## LOC123403853 – ADP/ATP translocase, Hordeum vulgare

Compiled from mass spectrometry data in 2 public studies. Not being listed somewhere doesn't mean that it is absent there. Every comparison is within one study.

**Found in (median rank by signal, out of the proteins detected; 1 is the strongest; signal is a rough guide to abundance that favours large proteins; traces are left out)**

* root | #35 of 1900 (1 study)
* shoot | #68 of 1800 (1 study)
* root tip | #400 of 3900 (1 study)

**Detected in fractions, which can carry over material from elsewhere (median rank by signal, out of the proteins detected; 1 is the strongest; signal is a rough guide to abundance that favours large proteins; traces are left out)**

* root tip, chromosome-depleted fraction | #180 of 4200 (1 study)
* root tip, chromosomes | #340 of 3400 (1 study)